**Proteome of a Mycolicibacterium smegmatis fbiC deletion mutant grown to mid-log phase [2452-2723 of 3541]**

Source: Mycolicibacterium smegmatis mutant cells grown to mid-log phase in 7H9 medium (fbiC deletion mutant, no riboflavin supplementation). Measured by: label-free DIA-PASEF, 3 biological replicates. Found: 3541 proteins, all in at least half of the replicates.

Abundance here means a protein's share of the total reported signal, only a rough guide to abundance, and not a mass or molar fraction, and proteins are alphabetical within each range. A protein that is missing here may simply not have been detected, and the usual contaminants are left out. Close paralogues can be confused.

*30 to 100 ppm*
accD acetyl-CoA carboxylase, carboxyl transferase, beta subunit
acyP Acylphosphatase
aftD Alpha-(1->3)-arabinofuranosyltransferase
araB L-ribulokinase
bioD ATP-dependent dethiobiotin synthetase BioD
cobD cobalamin biosynthesis protein CobD
derI1 D-erythrulose-4-phosphate isomerase 1
dps DNA protection during starvation protein
egtB Hercynine oxygenase
folB dihydroneopterin aldolase
ftsQ Cell division protein FtsQ
gatA glutamyl-tRNA(Gln)/aspartyl-tRNA(Asn) amidotransferase, A subunit
hypF [NiFe] hydrogenase maturation protein HypF
ipdE2 Acyl-CoA dehydrogenase IpdE2
katG1 Catalase-peroxidase 1
kstR2 HTH-type transcriptional repressor KstR2
ligC DNA ligase C1
lspA Lipoprotein signal peptidase
lys1 saccharopine dehydrogenase
mbtD polyketide synthetase mbtd
miaA tRNA dimethylallyltransferase
MSMEG_0015 ferric enterobactin transport ATP-binding protein FepC
MSMEG_0020 Periplasmic binding protein
MSMEG_0042 TetR-family protein transcriptional regulator
MSMEG_0047 DUF8017 domain-containing protein
MSMEG_0086 1-phosphofructokinase
MSMEG_0087 glucitol operon repressor
MSMEG_0090 Integral membrane bound transporter domain-containing protein
MSMEG_0116 taurine import ATP-binding protein TauB
MSMEG_0138 virulence factor Mce family protein
MSMEG_0141 probable conserved mce associated transmembrane protein
MSMEG_0158 formyl-coenzyme A transferase
MSMEG_0187 acetyltransferase
MSMEG_0195 steroid monooxygenase
MSMEG_0246 sensor-type histidine kinase PrrB
MSMEG_0249 integral membrane protein
MSMEG_0262 Formyl-CoA transferase
MSMEG_0263 amidohydrolase 3
MSMEG_0380 MmpS4 protein
MSMEG_0385 putative glycosyl transferase
MSMEG_0414 oxidoreductase, 2OG-Fe(II) oxygenase family protein
MSMEG_0471 transcriptional regulator LysR family protein
MSMEG_0515 probable sugar transporter sugar binding lipoprotein
MSMEG_0540 transcriptional regulator, putative
MSMEG_0546 Methyltransferase type 12 domain-containing protein
MSMEG_0566 aliphatic amidase
MSMEG_0571 hydrolase, carbon-nitrogen family protein
MSMEG_0607 methyltransferase, putative, family protein
MSMEG_0608 glyoxalase family protein
MSMEG_0655 glucose 1-dehydrogenase, putative
MSMEG_0663 TetR-family protein transcriptional regulator
MSMEG_0664 FAD dependent oxidoreductase
MSMEG_0738 Uncharacterized protein
MSMEG_0807 leupeptin-inactivating enzyme 1
MSMEG_0815 transcriptional regulator, TetR family protein
MSMEG_0845 multisubunit Na+/H+ antiporter
MSMEG_0857 Uncharacterized protein
MSMEG_0864 bacterial membrane flanked domain family protein
MSMEG_0874 transcriptional regulator, GntR family protein
MSMEG_0883 amidohydrolase family protein
MSMEG_0906 DNA-binding protein
MSMEG_0942 DAGKc domain-containing protein
MSMEG_0993 histidine kinase
MSMEG_1110 probable conserved transmembrane protein
MSMEG_1156 dihydrodipicolinate synthetase
MSMEG_1204 3-oxoacyl-[acyl-carrier-protein] synthase 2
MSMEG_1217 ABC-type transport system ATP-binding protein I
MSMEG_1227 transcriptional regulator, GntR family protein
MSMEG_1254 DEAD/DEAH box helicase
MSMEG_1268 nudix hydrolase
MSMEG_1269 Ser/Thr protein phosphatase family protein
MSMEG_1317 transcriptional regulator
MSMEG_1318 polysaccharide deacetylase family protein
MSMEG_1319 Asp/Glu racemase
MSMEG_1351 cyclopropane-fatty-acyl-phospholipid synthase 1
MSMEG_1369 LacI-family protein transcriptional regulator
MSMEG_1379 FAD dependent oxidoreductase domain-containing protein
MSMEG_1381 MmpS5 protein
MSMEG_1391 transcriptional regulator, LysR family protein
MSMEG_1395 lipoprotein, putative
MSMEG_1415 AsnC-family protein transcriptional regulator
MSMEG_1608 glycosyl transferase
MSMEG_1661 D-alanyl-D-alanine carboxypeptidase
MSMEG_1705 D-xylose transport ATP-binding protein XylG
MSMEG_1734 Gamma-glutamylcyclotransferase
MSMEG_1748 DUF985 domain-containing protein
MSMEG_1842 transcriptional regulator, TetR family protein
MSMEG_1884 Uncharacterized protein
MSMEG_1892 Transferase
MSMEG_1893 UbiE/COQ5 methyltransferase
MSMEG_1902 transcriptional regulator
MSMEG_1943 ATP-dependent DNA helicase
MSMEG_1967 TetR-family protein transcriptional regulator
MSMEG_1984 haloacetate dehalogenase H-1
MSMEG_2065 YceI like family protein
MSMEG_2105 ATP dependent DNA ligase
MSMEG_2213 O-methyltransferase
MSMEG_2246 Mycothiol-dependent maleylpyruvate isomerase metal-binding domain-containing protein
MSMEG_2353 secreted protein
MSMEG_2370 DoxX subfamily protein, putative
MSMEG_2386 transcriptional regulator, IclR family protein
MSMEG_2402 dihydroxyacetone kinase
MSMEG_2431 amidohydrolase 3
MSMEG_2459 transporter ATPase
MSMEG_2470 acyl-CoA thioesterase
MSMEG_2481 DUF3500 domain-containing protein
MSMEG_2490 decarboxylase
MSMEG_2492 D-lactate dehydrogenase
MSMEG_2496 NAD-binding protein
MSMEG_2497 amidase family protein
MSMEG_2554 phosphotransferase enzyme family protein
MSMEG_2569 oxidoreductase, 2OG-Fe(II) oxygenase family protein
MSMEG_2583 putative transcriptional regulator
MSMEG_2596 peptidase C26
MSMEG_2605 transcriptional regulator, GntR family protein
MSMEG_2632 SAM-dependent methyltransferase
MSMEG_2652 iron repressor protein
MSMEG_2691 acetyltransferase, gnat family protein
MSMEG_2726 glutamate permease
MSMEG_2761 putative secreted alanine rich protein
MSMEG_2767 Uncharacterized protein
MSMEG_2868 transcriptional regulator, PadR family protein
MSMEG_2881 aldehyde dehydrogenase
MSMEG_2897 CASTOR ACT domain-containing protein
MSMEG_2902 hydrolase, putative
MSMEG_2942 glyoxalase/bleomycin resistance protein/dioxygenase superfamily protein
MSMEG_2980 putative membrane protein
MSMEG_2983 Secreted protein
MSMEG_2985 fumarate hydratase class I, anaerobic
MSMEG_2988 carbon-nitrogen hydrolase family protein
MSMEG_3002 para-nitrobenzyl esterase
MSMEG_3039 monooxygenase
MSMEG_3114 Photosystem I assembly BtpA
MSMEG_3115 regulatory protein, DeoR
MSMEG_3120 Probable alpha-(1->6)-mannopyranosyltransferase MSMEG_3120/MSMEI_3041
MSMEG_3121 DNA-binding protein
MSMEG_3137 oxidoreductase
MSMEG_3172 DNA polymerase IV 1
MSMEG_3418 Polyketide cyclase / dehydrase and lipid transport
MSMEG_3423 probable IclR family protein regulator
MSMEG_3451 short-chain dehydrogenase/reductase
MSMEG_3480 streptomycin 6-kinase (Streptidine kinase) (Streptomycin6-phosphotransferase) (APH(6))
MSMEG_3483 mosc domain protein
MSMEG_3488 transcriptional regulator, AraC family protein
MSMEG_3577 Calpastatin
MSMEG_3603 oxidoreductase, zinc-binding dehydrogenase family protein
MSMEG_3646 transcriptional regulator, MerR family protein
MSMEG_3741 transcriptional regulator
MSMEG_3759 3-methyladenine DNA glycosylase
MSMEG_3765 transcriptional regulator
MSMEG_3783 acyl-CoA dehydrogenase
MSMEG_3787 D-aminoacylase
MSMEG_3812 acyl-CoA thioesterase
MSMEG_3844 lipid-transfer protein
MSMEG_3914 beta-lactamase
MSMEG_3926 cation-transporting ATPase Pma1
MSMEG_3931 [NiFe] hydrogenase, beta subunit, putative
MSMEG_3976 DNA-binding protein
MSMEG_3988 transcriptional regulator, AsnC family protein
MSMEG_4008 oxidoreductase, 2OG-Fe(II) oxygenase family protein
MSMEG_4029 Zinc finger CGNR domain-containing protein
MSMEG_4113 acyl-CoA dehydrogenase
MSMEG_4117 2-deoxy-D-gluconate 3-dehydrogenase
MSMEG_4141 Luciferase-like domain-containing protein
MSMEG_4142 transcriptional repressor, TetR family protein, putative
MSMEG_4205 putative transcriptional regulator
MSMEG_4207 Universal stress protein MSMEG_4207
MSMEG_4245 3'-5' exoribonuclease
MSMEG_4279 adenylate and Guanylate cyclase catalytic domain protein
MSMEG_4297 acyltransferase, ws/dgat/mgat subfamily protein
MSMEG_4300 transcription regulator AmtR
MSMEG_4348 acetolactate synthase large subunit
MSMEG_4471 MarR-family protein transcriptional regulator
MSMEG_4487 ferric uptake regulation protein
MSMEG_4568 ribonuclease Z
MSMEG_4656 sugar ABC transporter ATP-binding protein
MSMEG_4667 transcriptional regulator, LysR family protein
MSMEG_4683 putative formamidopyrimidine-DNA glycosylase
MSMEG_4735 Glycosyltransferase family 2 protein
MSMEG_4765 transcriptional regulator, MerR family protein
MSMEG_4767 major facilitator superfamily protein permease
MSMEG_4827 aminoglycoside phosphotransferase
MSMEG_4907 Mov34/MPN/PAD-1 family protein
MSMEG_4943 ATP synthase I
MSMEG_4953 putative transcriptional regulator
MSMEG_4966 CalU12 protein
MSMEG_4968 two-component system sensor kinase
MSMEG_4972 acetyltransferase
MSMEG_4975 flavin-nucleotide-binding protein
MSMEG_5006 phosphohistidine phosphatase
MSMEG_5014 copper-translocating P-type ATPase
MSMEG_5021 alcohol dehydrogenase, zinc-containing
MSMEG_5028 HIT family protein
MSMEG_5043 LprE protein
MSMEG_5257 channel protein, hemolysin III family protein
MSMEG_5338 regulatory protein, MarR
MSMEG_5345 glycosyl hydrolases family protein 16
MSMEG_5352 N-acetyltransferase domain-containing protein
MSMEG_5362 Transmembrane protein
MSMEG_5374 glutamate--ammonia ligase
MSMEG_5477 2-hydroxy-3-oxopropionate reductase
MSMEG_5523 Peptidase
MSMEG_5549 DUF4873 domain-containing protein
MSMEG_5567 transcriptional regulator, TetR family protein
MSMEG_5659 ABC transporter, ATP-binding protein
MSMEG_5673 transcriptional regulator
MSMEG_5719 oxidoreductase
MSMEG_5778 alcohol dehydrogenase, zinc-binding
MSMEG_5817 Bacterial SCP orthologue domain-containing protein
MSMEG_5823 conserved membrane-spanning protein
MSMEG_5829 Dyp-type peroxidase
MSMEG_5846 NikQ protein
MSMEG_5893 Mammalian cell entry protein
MSMEG_5900 virulence factor Mce family protein
MSMEG_5906 putative acyl-CoA dehydrogenase
MSMEG_5913 Dioxygenase
MSMEG_5932 DUF1214 domain-containing protein
MSMEG_5961 glycosyl transferase, group 2 family protein, putative
MSMEG_5968 polysaccharide biosynthesis protein
MSMEG_6004 oxidoreductase, 2-nitropropane dioxygenase family protein
MSMEG_6029 Serine aminopeptidase S33 domain-containing protein
MSMEG_6064 Lipoprotein
MSMEG_6087 beta-lactamase
MSMEG_6138 metallopeptidase
MSMEG_6158 Uncharacterized protein
MSMEG_6213 Manganese containing catalase
MSMEG_6238 putative two-component system sensor kinase
MSMEG_6239 1,3-propanediol dehydrogenase
MSMEG_6266 thiocyanate hydrolase beta subunit
MSMEG_6314 haloalkane dehalogenase 1
MSMEG_6338 phosphoglycerate mutase family protein, putative
MSMEG_6339 metallo-beta-lactamase family protein
MSMEG_6361 transcriptional regulator, MarR family protein
MSMEG_6381 DUF1023 domain-containing protein
MSMEG_6438 Histone-like protein Hns
MSMEG_6450 Uncharacterized protein
MSMEG_6453 sulfate permease
MSMEG_6473 tetracenomycin polyketide synthesis O-methyltransferase TcmP
MSMEG_6486 oxidoreductase, FAD/FMN-binding
MSMEG_6491 aldehyde dehydrogenase
MSMEG_6499 DUF427 domain-containing protein
MSMEG_6541 anti-sigma factor antagonist
MSMEG_6555 transcriptional regulator, TetR family protein, putative
MSMEG_6588 fumarylacetoacetate
MSMEG_6591 aminotransferase, class V family protein
MSMEG_6604 transcriptional regulator, TetR family protein
MSMEG_6630 Uncharacterized protein MSMEG_6630
MSMEG_6662 short chain dehydrogenase
MSMEG_6663 C5-O-methyltransferase
MSMEG_6678 Uncharacterized protein
MSMEG_6738 probable transcriptional regulator YdhC
MSMEG_6776 transcriptional regulator, LysR family protein
MSMEG_6791 3-hydroxybutyryl-CoA dehydrogenase
MSMEG_6793 Uncharacterized protein
MSMEG_6807 transcriptional regulator, TetR family protein
MSMEG_6862 putative transcription regulator
MSMEG_6869 regulatory protein
mutT4 MutT/nudix family protein
nrdB R2-like ligand binding oxidase
pks5 Mycocerosic acid synthase-like polyketide synthase
pstA phosphate ABC transporter, permease protein PstA
rip1 Zinc metalloprotease Rip1
rmlC dTDP-4-dehydrorhamnose 3,5-epimerase
rnpA ribonuclease P protein component
rpoZ DNA-directed RNA polymerase subunit omega
selB selenocysteine-specific translation elongation factor
smpB SsrA-binding protein
ssuD nitrilotriacetate monooxygenase component A
vgb Virginiamycin B lyase
xerC Tyrosine recombinase XerC
xfp D-xylulose 5-phosphate/D-fructose 6-phosphate phosphoketolase
xylA xylose isomerase